Proteome of mouse kidney tubules after ex vivo perifusion with amino acids [1-370 of 5562]

Mouse kidneys were sliced and digested with collagenase to release tubule fragments. These were kept alive in perifusion chambers under a continuous flow of buffer containing amino acids, a platform for following kidney metabolism over time. This amino-acid-only condition serves as the control for tubules that also received hydrogen peroxide as an oxidative stress.

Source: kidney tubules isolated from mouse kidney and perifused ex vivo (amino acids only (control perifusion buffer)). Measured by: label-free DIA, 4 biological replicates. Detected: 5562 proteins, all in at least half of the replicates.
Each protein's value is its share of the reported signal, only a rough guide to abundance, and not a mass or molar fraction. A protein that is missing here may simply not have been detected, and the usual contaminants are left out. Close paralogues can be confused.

rank,gene,protein,abundance (ppm)
1,Slc25a5,ADP/ATP translocase 2,24000
2,Atp5f1a,"ATP synthase F(1) complex subunit alpha, mitochondrial",20000
3,Atp5f1b,"ATP synthase F(1) complex catalytic subunit beta, mitochondrial",20000
4,Actb,"Actin, cytoplasmic 1",18000
5,Acsm2,"Acyl-coenzyme A synthetase ACSM2, mitochondrial",13000
6,H2ac20/Hist2h2aa1/H2aj,Histone H2A type 2-C,11000
7,Ass1,Argininosuccinate synthase,9000
8,H4c1,Histone H4,7700
9,Aldh4a1,"Delta-1-pyrroline-5-carboxylate dehydrogenase, mitochondrial",7500
10,Hspd1,"60 kDa heat shock protein, mitochondrial",7100
11,Aldh6a1,"Methylmalonate-semialdehyde/malonate-semialdehyde dehydrogenase [acylating], mitochondrial",6800
12,Aco2,"Aconitate hydratase, mitochondrial",6700
13,Pc,"Pyruvate carboxylase, mitochondrial",6700
14,Hadh,"Hydroxyacyl-coenzyme A dehydrogenase, mitochondrial",6600
15,Cox6c,Cytochrome c oxidase subunit 6C,6600
16,H3-5/H3c1/H3c2/…,Histone H3.3C,6600
17,Aldob,Fructose-bisphosphate aldolase B,6300
18,Etfb,Electron transfer flavoprotein subunit beta,5900
19,Cox5a,"Cytochrome c oxidase subunit 5A, mitochondrial",5700
20,Uqcrc2,"Cytochrome b-c1 complex subunit 2, mitochondrial",5300
21,Hspa8,Heat shock cognate 71 kDa protein,5200
22,Cyp4b1,Cytochrome P450 4B1,5100
23,Keg1,Glycine N-acyltransferase-like protein Keg1,5100
24,Got2,"Aspartate aminotransferase, mitochondrial",4900
25,Cat,Catalase,4900
26,Ldhd,"Probable D-lactate dehydrogenase, mitochondrial",4900
27,Atp1a1,Sodium/potassium-transporting ATPase subunit alpha-1,4900
28,Ca2,Carbonic anhydrase 2,4800
29,Sdha,"Succinate dehydrogenase [ubiquinone] flavoprotein subunit, mitochondrial",4700
30,Idh2,"Isocitrate dehydrogenase [NADP], mitochondrial",4700
31,Mdh2,"Malate dehydrogenase, mitochondrial",4400
32,Hspe1,"10 kDa heat shock protein, mitochondrial",4400
33,Mtco2,Cytochrome c oxidase subunit 2,4400
34,Prdx5,"Peroxiredoxin-5, mitochondrial",4400
35,Cox4i1,"Cytochrome c oxidase subunit 4 isoform 1, mitochondrial",4300
36,Ndufa4,Cytochrome c oxidase subunit NDUFA4,4300
37,Slc27a2,Long-chain fatty acid transport protein 2,4300
38,Acy3,N-acyl-aromatic-L-amino acid amidohydrolase (carboxylate-forming),4200
39,Ivd,"Isovaleryl-CoA dehydrogenase, mitochondrial",4100
40,Pecr,Peroxisomal trans-2-enoyl-CoA reductase,4000
41,Atp5f1e,"ATP synthase F(1) complex subunit epsilon, mitochondrial",3800
42,Hsp90ab1,Heat shock protein HSP 90-beta,3800
43,Sucla2,"Succinate--CoA ligase [ADP-forming] subunit beta, mitochondrial",3500
44,Akr1a1,Aldo-keto reductase family 1 member A1,3500
45,Idh1,Isocitrate dehydrogenase [NADP] cytoplasmic,3400
46,Acadm,"Medium-chain specific acyl-CoA dehydrogenase, mitochondrial",3400
47,Atp1b1,Sodium/potassium-transporting ATPase subunit beta-1,3400
48,Prdx3,"Thioredoxin-dependent peroxide reductase, mitochondrial",3400
49,Acat1,"Acetyl-CoA acetyltransferase, mitochondrial",3300
50,Hbb-bs,Beta-globin,3300
51,Prdx1,Peroxiredoxin-1,3300
52,Atp5if1,"ATPase inhibitor, mitochondrial",3200
53,Mdh1,"Malate dehydrogenase, cytoplasmic",3200
54,Tufm,"Elongation factor Tu, mitochondrial",3100
55,Lrp2,Low-density lipoprotein receptor-related protein 2,3100
56,H1-3,Histone H1.3,3100
57,Sod1,Superoxide dismutase [Cu-Zn],3000
58,Aldh2,"Aldehyde dehydrogenase, mitochondrial",3000
59,Atp5f1d,"ATP synthase F(1) complex subunit delta, mitochondrial",3000
60,Eef1a1,Elongation factor 1-alpha 1,3000
61,Aldoa,Fructose-bisphosphate aldolase A,3000
62,Sfxn1,Sideroflexin-1,3000
63,Vil1,Villin-1,2900
64,Cox6b1,Cytochrome c oxidase subunit 6B1,2900
65,Idh3a,"Isocitrate dehydrogenase [NAD] subunit alpha, mitochondrial",2800
66,Oxct1,"Succinyl-CoA:3-ketoacid coenzyme A transferase 1, mitochondrial",2800
67,Nherf1,Na(+)/H(+) exchange regulatory cofactor NHE-RF1,2700
68,Atp6v1a,V-type proton ATPase catalytic subunit A,2600
69,Acaa2,"3-ketoacyl-CoA thiolase, mitochondrial",2600
70,Ogdh,2-oxoglutarate dehydrogenase complex component E1,2600
71,Cox7a2,"Cytochrome c oxidase subunit 7A2, mitochondrial",2600
72,Atp5f1c,"ATP synthase F(1) complex subunit gamma, mitochondrial",2600
73,Ehhadh,Peroxisomal bifunctional enzyme,2400
74,Phb1,Prohibitin 1,2400
75,Acads,"Short-chain specific acyl-CoA dehydrogenase, mitochondrial",2400
76,Pdia3,Protein disulfide-isomerase A3,2300
77,Ndufs1,"NADH-ubiquinone oxidoreductase 75 kDa subunit, mitochondrial",2300
78,Pmpcb,Mitochondrial-processing peptidase subunit beta,2300
79,Sptbn1,"Spectrin beta chain, non-erythrocytic 1",2200
80,Glud1,"Glutamate dehydrogenase 1, mitochondrial",2200
81,Suclg2,"Succinate--CoA ligase [GDP-forming] subunit beta, mitochondrial",2200
82,Ldha,L-lactate dehydrogenase A chain,2200
83,Gm2a,Ganglioside GM2 activator,2200
84,Calr,Calreticulin,2200
85,Dlst,"Dihydrolipoyllysine-residue succinyltransferase component of 2-oxoglutarate dehydrogenase complex, mitochondrial",2100
86,Nudt19,Acyl-coenzyme A diphosphatase NUDT19,2100
87,Atp5pb,"ATP synthase peripheral stalk subunit b, mitochondrial",2100
88,Cox5b,"Cytochrome c oxidase subunit 5B, mitochondrial",2100
89,Akr1c21,Aldo-keto reductase family 1 member C21,2100
90,Amacr,Alpha-methylacyl-CoA racemase,2100
91,Cyc1,"Cytochrome c1, heme protein, mitochondrial",2100
92,Gatm,"Glycine amidinotransferase, mitochondrial",2000
93,Hspa5,Endoplasmic reticulum chaperone BiP,2000
94,Acox3,Peroxisomal acyl-coenzyme A oxidase 3,1900
95,Immt,MICOS complex subunit Mic60,1900
96,Ndufa10,"NADH dehydrogenase [ubiquinone] 1 alpha subcomplex subunit 10, mitochondrial",1900
97,Pck1,"Phosphoenolpyruvate carboxykinase, cytosolic [GTP]",1900
98,Etfa,"Electron transfer flavoprotein subunit alpha, mitochondrial",1900
99,Uqcrfs1,"Cytochrome b-c1 complex subunit Rieske, mitochondrial",1900
100,Ndufb11,"NADH dehydrogenase [ubiquinone] 1 beta subcomplex subunit 11, mitochondrial",1800
101,Dlat,"Dihydrolipoyllysine-residue acetyltransferase component of pyruvate dehydrogenase complex, mitochondrial",1800
102,H2bc9/H2bc4,Histone H2B type 1-H,1800
103,Vdac1,Non-selective voltage-gated ion channel VDAC1,1800
104,Vdac2,Non-selective voltage-gated ion channel VDAC2,1800
105,Uqcrq,Cytochrome b-c1 complex subunit 8,1800
106,Hsd17b4,Peroxisomal multifunctional enzyme type 2,1700
107,Ldhb,L-lactate dehydrogenase B chain,1700
108,Eif5a,Eukaryotic translation initiation factor 5A-1,1700
109,Selenbp1,Methanethiol oxidase,1700
110,Pdhb,"Pyruvate dehydrogenase E1 component subunit beta, mitochondrial",1700
111,Phb2,Prohibitin-2,1700
112,Coq9,"Ubiquinone biosynthesis protein COQ9, mitochondrial",1700
113,P4hb,Protein disulfide-isomerase,1700
114,Ak2,"Adenylate kinase 2, mitochondrial",1700
115,Atp5po,"ATP synthase peripheral stalk subunit OSCP, mitochondrial",1600
116,Dld,"Dihydrolipoyl dehydrogenase, mitochondrial",1600
117,Scp2,Sterol carrier protein 2,1600
118,Atp5me,"ATP synthase F(0) complex subunit e, mitochondrial",1600
119,Gpd1,"Glycerol-3-phosphate dehydrogenase [NAD(+)], cytoplasmic",1600
120,Ak4,"Adenylate kinase 4, mitochondrial",1600
121,Uqcrc1,"Cytochrome b-c1 complex subunit 1, mitochondrial",1600
122,Pcca,"Propionyl-CoA carboxylase alpha chain, mitochondrial",1600
123,Sod2,"Superoxide dismutase [Mn], mitochondrial",1600
124,Sdhb,"Succinate dehydrogenase [ubiquinone] iron-sulfur subunit, mitochondrial",1600
125,Hspa9,"Stress-70 protein, mitochondrial",1600
126,Etfdh,"Electron transfer flavoprotein-ubiquinone oxidoreductase, mitochondrial",1600
127,Echs1,"Enoyl-CoA hydratase, mitochondrial",1500
128,Tuba1b,Tubulin alpha-1B chain,1500
129,Aass,"Alpha-aminoadipic semialdehyde synthase, mitochondrial",1500
130,Cpt1a,"Carnitine O-palmitoyltransferase 1, liver isoform",1500
131,Hint2,Adenosine 5'-monophosphoramidase HINT2,1500
132,Tpm3,Tropomyosin alpha-3 chain,1500
133,Hadha,"Trifunctional enzyme subunit alpha, mitochondrial",1500
134,Decr1,"2,4-dienoyl-CoA reductase [(3E)-enoyl-CoA-producing], mitochondrial",1500
135,Sord,Sorbitol dehydrogenase,1500
136,Hsp90b1,Endoplasmin,1500
137,Ces1d,Carboxylesterase 1D,1500
138,H1-4,Histone H1.4,1400
139,Asl,Argininosuccinate lyase,1400
140,Rida,2-iminobutanoate/2-iminopropanoate deaminase,1400
141,Pah,Phenylalanine-4-hydroxylase,1400
142,Idh3g,"Isocitrate dehydrogenase [NAD] subunit gamma 1, mitochondrial",1400
143,Gatd3,"Glutamine amidotransferase-like class 1 domain-containing protein 3, mitochondrial",1400
144,Gpx1,Glutathione peroxidase 1,1400
145,Ndufa12,NADH dehydrogenase [ubiquinone] 1 alpha subcomplex subunit 12,1400
146,Abcd3,ATP-binding cassette sub-family D member 3,1400
147,Fah,Fumarylacetoacetase,1400
148,Atp6v1b2,"V-type proton ATPase subunit B, brain isoform",1400
149,Pipox,Peroxisomal sarcosine oxidase,1400
150,Eef2,Elongation factor 2,1400
151,Aldh9a1,4-trimethylaminobutyraldehyde dehydrogenase,1400
152,Ggt1,Glutathione hydrolase 1 proenzyme,1400
153,Hsd17b10,3-hydroxyacyl-CoA dehydrogenase type-2,1400
154,Fh,"Fumarate hydratase, mitochondrial",1400
155,Ywhaz,14-3-3 protein zeta/delta,1400
156,Rps27a,Ubiquitin-ribosomal protein eS31 fusion protein,1400
157,M6pr,Cation-dependent mannose-6-phosphate receptor,1400
158,Slc22a1,Solute carrier family 22 member 1,1300
159,Slc4a4,Electrogenic sodium bicarbonate cotransporter 1,1300
160,Dhrs4,Dehydrogenase/reductase SDR family member 4,1300
161,Ndufb3,NADH dehydrogenase [ubiquinone] 1 beta subcomplex subunit 3,1300
162,Ppia,Peptidyl-prolyl cis-trans isomerase A,1300
163,Cse1l,Exportin-2,1300
164,Hadhb,"Trifunctional enzyme subunit beta, mitochondrial",1300
165,Acox1,Peroxisomal acyl-coenzyme A oxidase 1,1300
166,Bsg,Basigin,1300
167,Eno1,Alpha-enolase,1300
168,Acsm3,"Acyl-coenzyme A synthetase ACSM3, mitochondrial",1300
169,Nnt,"NAD(P) transhydrogenase, mitochondrial",1300
170,Canx,Calnexin,1300
171,Rps4x,Small ribosomal subunit protein eS4,1300
172,Cltb,Clathrin light chain B,1300
173,Atp5pd,"ATP synthase peripheral stalk subunit d, mitochondrial",1300
174,Ces1f,Carboxylesterase 1F,1300
175,Ces1,Liver carboxylesterase 1,1300
176,Hibadh,"3-hydroxyisobutyrate dehydrogenase, mitochondrial",1300
177,Acsl1,Long-chain-fatty-acid--CoA ligase 1,1300
178,Rps14,Small ribosomal subunit protein uS11,1200
179,H1-0,Histone H1.0,1200
180,Mccc2,"Methylcrotonoyl-CoA carboxylase beta chain, mitochondrial",1200
181,Pdzk1,Na(+)/H(+) exchange regulatory cofactor NHE-RF3,1200
182,Slc25a3,Solute carrier family 25 member 3,1200
183,Atp6v1e1,V-type proton ATPase subunit E 1,1200
184,Rpl13,Large ribosomal subunit protein eL13,1200
185,Cyb5b,Cytochrome b5 type B,1200
186,Gstz1,Maleylacetoacetate isomerase,1200
187,Cycs,"Cytochrome c, somatic",1200
188,Acadvl,"Very long-chain specific acyl-CoA dehydrogenase, mitochondrial",1200
189,Pkm,Pyruvate kinase PKM,1200
190,Anpep,Aminopeptidase N,1200
191,Gk,Glycerol kinase,1200
192,Cltrn,Collectrin,1200
193,Shmt2,"Serine hydroxymethyltransferase, mitochondrial",1100
194,Gsta3,Glutathione S-transferase A3,1100
195,Ndufv1,"NADH dehydrogenase [ubiquinone] flavoprotein 1, mitochondrial",1100
196,Atp5pf,"ATP synthase peripheral stalk subunit F6, mitochondrial",1100
197,Slc25a10,Mitochondrial dicarboxylate carrier,1100
198,Atp2a2,Sarcoplasmic/endoplasmic reticulum calcium ATPase 2,1100
199,Gsta2,Glutathione S-transferase A2,1100
200,Chchd3,MICOS complex subunit Mic19,1100
201,Ezr,Ezrin,1100
202,Acta2,"Actin, aortic smooth muscle",1100
203,Mtarc2,Mitochondrial amidoxime reducing component 2,1100
204,Cdh16,Cadherin-16,1100
205,Hnrnpa2b1,Heterogeneous nuclear ribonucleoproteins A2/B1,1100
206,Ywhae,14-3-3 protein epsilon,1100
207,Acad8,"Isobutyryl-CoA dehydrogenase, mitochondrial",1100
208,Cltc,Clathrin heavy chain 1,1100
209,Mpc1,Mitochondrial pyruvate carrier 1,1100
210,Acadl,"Long-chain specific acyl-CoA dehydrogenase, mitochondrial",1100
211,Ugt1a7,UDP-glucuronosyltransferase 1A7,1000
212,Atp6v1b1,"V-type proton ATPase subunit B, kidney isoform",1000
213,Taldo1,Transaldolase,1000
214,Rpl35,Large ribosomal subunit protein uL29,1000
215,Rhoa,Transforming protein RhoA,1000
216,Hspg2,Basement membrane-specific heparan sulfate proteoglycan core protein,1000
217,Msra,Mitochondrial peptide methionine sulfoxide reductase,1000
218,Tmt1a,Methyltransferase like 7A1,1000
219,Uqcrb,Cytochrome b-c1 complex subunit 7,990
220,Rpl6,Large ribosomal subunit protein eL6,990
221,Aldh1l1,Cytosolic 10-formyltetrahydrofolate dehydrogenase,980
222,Ak3,"GTP:AMP phosphotransferase AK3, mitochondrial",970
223,Ndufa9,"NADH dehydrogenase [ubiquinone] 1 alpha subcomplex subunit 9, mitochondrial",970
224,Cyb5a,Cytochrome b5,970
225,Arf3/Arf1/Arf2,ADP-ribosylation factor 3,960
226,Mup2,Major urinary protein 2,960
227,Tkfc,Triokinase/FMN cyclase,950
228,Fxyd2,Sodium/potassium-transporting ATPase subunit gamma,950
229,Ndufa5,NADH dehydrogenase [ubiquinone] 1 alpha subcomplex subunit 5,930
230,Rpl7a,Large ribosomal subunit protein eL8,920
231,Rps25,Small ribosomal subunit protein eS25,920
232,Rps18,Small ribosomal subunit protein uS13,910
233,Cyb5r3,NADH-cytochrome b5 reductase 3,910
234,Ndufs4,"NADH dehydrogenase [ubiquinone] iron-sulfur protein 4, mitochondrial",910
235,Rps9,Small ribosomal subunit protein uS4,910
236,Fbp1,"Fructose-1,6-bisphosphatase 1",910
237,Rpn1,Dolichyl-diphosphooligosaccharide--protein glycosyltransferase subunit 1,900
238,Slc25a13,"Electrogenic aspartate/glutamate antiporter SLC25A13, mitochondrial",890
239,Cotl1,Coactosin-like protein,890
240,Tkt,Transketolase,890
241,Rab1b,Ras-related protein Rab-1B,890
242,Dbt,"Lipoamide acyltransferase component of branched-chain alpha-keto acid dehydrogenase complex, mitochondrial",890
243,Ndufb2,"NADH dehydrogenase [ubiquinone] 1 beta subcomplex subunit 2, mitochondrial",880
244,Hsp90aa1,Heat shock protein HSP 90-alpha,880
245,Rdx,Radixin,880
246,Rab11b,Ras-related protein Rab-11B,880
247,Hoga1,"4-hydroxy-2-oxoglutarate aldolase, mitochondrial",870
248,Hmgcl,"Hydroxymethylglutaryl-CoA lyase, mitochondrial",870
249,Idh3b,Isocitrate dehydrogenase,870
250,Slc47a1,Multidrug and toxin extrusion protein 1,870
251,Ndufa13,NADH dehydrogenase [ubiquinone] 1 alpha subcomplex subunit 13,860
252,Echdc2,"Enoyl-CoA hydratase domain-containing protein 2, mitochondrial",860
253,Rplp2,Large ribosomal subunit protein P2,860
254,Tuba4a,Tubulin alpha-4A chain,860
255,Slc5a2,Sodium/glucose cotransporter 2,860
256,Aifm1,"Apoptosis-inducing factor 1, mitochondrial",850
257,Gpd1l,Glycerol-3-phosphate dehydrogenase 1-like protein,840
258,Aldh5a1,"Succinate-semialdehyde dehydrogenase, mitochondrial",830
259,Mthfd1,"C-1-tetrahydrofolate synthase, cytoplasmic",820
260,Uqcr10,Cytochrome b-c1 complex subunit 9,820
261,Txn,Thioredoxin,810
262,Atp6v1h,V-type proton ATPase subunit H,810
263,Rap1a,Ras-related protein Rap-1A,800
264,Gpx3,Glutathione peroxidase 3,800
265,Psap,Prosaposin,800
266,Aco1,Cytoplasmic aconitate hydratase,790
267,Lactb2,Endoribonuclease LACTB2,790
268,Sult1d1,Sulfotransferase 1 family member D1,790
269,Ndufa7,NADH dehydrogenase [ubiquinone] 1 alpha subcomplex subunit 7,780
270,Sptan1,"Spectrin alpha chain, non-erythrocytic 1",780
271,Cndp2,Cytosolic non-specific dipeptidase,780
272,Rab8a,Ras-related protein Rab-8A,780
273,Fdx1,"Adrenodoxin, mitochondrial",780
274,Glyat,Glycine N-acyltransferase,780
275,Rpl3,Large ribosomal subunit protein uL3,770
276,Apool,MICOS complex subunit Mic27,770
277,H1-2,Histone H1.2,770
278,Grhpr,Glyoxylate reductase/hydroxypyruvate reductase,760
279,Ndufc2,NADH dehydrogenase [ubiquinone] 1 subunit C2,760
280,Tst,Thiosulfate sulfurtransferase,760
281,Ndufs3,"NADH dehydrogenase [ubiquinone] iron-sulfur protein 3, mitochondrial",750
282,Qdpr,Dihydropteridine reductase,750
283,Sqor,"Sulfide:quinone oxidoreductase, mitochondrial",750
284,Slc25a4,ADP/ATP translocase 1,750
285,Park7,Parkinson disease protein 7 homolog,750
286,Calb1,Calbindin,740
287,Mccc1,"Methylcrotonoyl-CoA carboxylase subunit alpha, mitochondrial",740
288,Acad12,"Acyl-Coenzyme A dehydrogenase family, member 12",740
289,Slc3a2,Amino acid transporter heavy chain SLC3A2,740
290,Ywhab,14-3-3 protein beta/alpha,730
291,Gldc,"Glycine dehydrogenase (decarboxylating), mitochondrial",720
292,Aqp1,Aquaporin-1,720
293,Acadsb,"Short/branched chain specific acyl-CoA dehydrogenase, mitochondrial",720
294,Spr,Sepiapterin reductase,720
295,Adh1,Alcohol dehydrogenase 1,720
296,Rpl10a,Large ribosomal subunit protein uL1,710
297,Dao,D-amino-acid oxidase,710
298,Bphl,Serine hydrolase BPHL,700
299,Eci2,Enoyl-CoA delta isomerase 2,700
300,Hnrnpk,Heterogeneous nuclear ribonucleoprotein K,700
301,Myh10,Myosin-10,690
302,Cox7c,"Cytochrome c oxidase subunit 7C, mitochondrial",690
303,Acot13,Acyl-coenzyme A thioesterase 13,690
304,Atp5mf,"ATP synthase F(0) complex subunit f, mitochondrial",690
305,Ndufb8,"NADH dehydrogenase [ubiquinone] 1 beta subcomplex subunit 8, mitochondrial",690
306,Rpl17,Large ribosomal subunit protein uL22,680
307,Ndufa2,NADH dehydrogenase [ubiquinone] 1 alpha subcomplex subunit 2,680
308,Chdh,"Choline dehydrogenase, mitochondrial",680
309,Mapt,Microtubule-associated protein tau,680
310,Hnrnpa0,Heterogeneous nuclear ribonucleoprotein A0,680
311,Ndufv3,"NADH dehydrogenase [ubiquinone] flavoprotein 3, mitochondrial",680
312,Acad11,Acyl-CoA dehydrogenase family member 11,680
313,Ugt3a2,UDP-glucuronosyltransferase 3A2,670
314,Ndufb4,NADH dehydrogenase [ubiquinone] 1 beta subcomplex subunit 4,670
315,Bdh2,Dehydrogenase/reductase SDR family member 6,670
316,Slc25a11,Mitochondrial 2-oxoglutarate/malate carrier protein,660
317,Acot1,Acyl-coenzyme A thioesterase 1,660
318,Pdha1,"Pyruvate dehydrogenase E1 component subunit alpha, somatic form, mitochondrial",660
319,Tpi1,Triosephosphate isomerase,660
320,Nme2,Nucleoside diphosphate kinase B,650
321,Gstm2,Glutathione S-transferase Mu 2,640
322,Hsd17b8,(3R)-3-hydroxyacyl-CoA dehydrogenase,640
323,Krt19,"Keratin, type I cytoskeletal 19",640
324,Psmd4,26S proteasome non-ATPase regulatory subunit 4,640
325,Tagln2,Transgelin-2,630
326,Lrpprc,"Leucine-rich PPR motif-containing protein, mitochondrial",630
327,Myo6,Unconventional myosin-VI,630
328,Rps6,Small ribosomal subunit protein eS6,630
329,Atp6v1d,V-type proton ATPase subunit D,630
330,Suclg1,"Succinate--CoA ligase [ADP/GDP-forming] subunit alpha, mitochondrial",630
331,Vwa8,von Willebrand factor A domain-containing protein 8,630
332,Abat,"4-aminobutyrate aminotransferase, mitochondrial",620
333,Agxt2,"Alanine--glyoxylate aminotransferase 2, mitochondrial",620
334,Ndufs8,"NADH dehydrogenase [ubiquinone] iron-sulfur protein 8, mitochondrial",620
335,Ndufb5,"NADH dehydrogenase [ubiquinone] 1 beta subcomplex subunit 5, mitochondrial",620
336,Nit2,Omega-amidase NIT2,620
337,Cryl1,Lambda-crystallin homolog,610
338,Dglucy,"D-glutamate cyclase, mitochondrial",610
339,Lasp1,LIM and SH3 domain protein 1,610
340,Vim,Vimentin,610
341,Q91V76,Ester hydrolase C11orf54 homolog,610
342,Me1,NADP-dependent malic enzyme,610
343,Mtx1,Metaxin-1,610
344,Pdzk1ip1,PDZK1-interacting protein 1,600
345,Ndufb10,NADH dehydrogenase [ubiquinone] 1 beta subcomplex subunit 10,600
346,Ndufs7,"NADH dehydrogenase [ubiquinone] iron-sulfur protein 7, mitochondrial",590
347,Atp6v0a4,V-type proton ATPase 116 kDa subunit a 4,590
348,Rpl23,Large ribosomal subunit protein uL14,580
349,Por,NADPH--cytochrome P450 reductase,580
350,Sardh,"Sarcosine dehydrogenase, mitochondrial",570
351,Slc25a15,Mitochondrial ornithine transporter 1,570
352,Prodh,"Proline dehydrogenase 1, mitochondrial",570
353,Clic1,Chloride intracellular channel protein 1,570
354,Mettl26,Methyltransferase-like 26,570
355,Coasy,Bifunctional coenzyme A synthase,570
356,Agps,"Alkyldihydroxyacetonephosphate synthase, peroxisomal",570
357,Fabp3,"Fatty acid-binding protein, heart",570
358,Cisd1,CDGSH iron-sulfur domain-containing protein 1,570
359,Prdx2,Peroxiredoxin-2,560
360,Ephx2,Bifunctional epoxide hydrolase 2,560
361,Esd,S-formylglutathione hydrolase,560
362,Rps7,Small ribosomal subunit protein eS7,560
363,Rpl27a,Large ribosomal subunit protein uL15,560
364,Acad9,"Complex I assembly factor ACAD9, mitochondrial",560
365,Gnb2,Guanine nucleotide-binding protein G(I)/G(S)/G(T) subunit beta-2,550
366,Pccb,"Propionyl-CoA carboxylase beta chain, mitochondrial",550
367,Pgk1,Phosphoglycerate kinase 1,550
368,Atp5mk,"ATP synthase F(0) complex subunit k, mitochondrial",550
369,Rps2,Small ribosomal subunit protein uS5,550
370,Ppib,Peptidyl-prolyl cis-trans isomerase B,540

Many of the most abundant proteins are mitochondrial, including the ADP/ATP translocase, ATP synthase, cytochrome c oxidase and fatty acid oxidation enzymes, consistent with the oxidative metabolism of proximal tubules. Proximal tubule enzymes such as Acsm2, Keg1, Aldob, Cyp4b1, Slc27a2 and pyruvate carboxylase rank high, along with the antioxidant enzymes catalase and peroxiredoxins 3 and 5. Values are shares of total protein intensity, not absolute amounts.